Title: I79_023763 (Cysteine--tRNA ligase, cytoplasmic), Cricetulus griseus [G3IIT6]

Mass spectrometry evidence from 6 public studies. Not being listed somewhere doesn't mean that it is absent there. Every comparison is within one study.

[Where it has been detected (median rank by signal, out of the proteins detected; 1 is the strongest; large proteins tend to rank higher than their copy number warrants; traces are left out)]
  CHO-K1 cells — no. 650 of 4400 (3 studies, 430 to 990)
  V79 cells — no. 500 of 2200 (1 study)
  CHO cells — no. 720 of 1100 (1 study)
  CHO-K1GS cells — no. 2000 of 4700 (1 study)

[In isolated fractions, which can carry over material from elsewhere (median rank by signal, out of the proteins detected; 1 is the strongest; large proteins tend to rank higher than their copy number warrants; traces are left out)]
  CHO cells, culture medium — no. 400 of 1400 (1 study)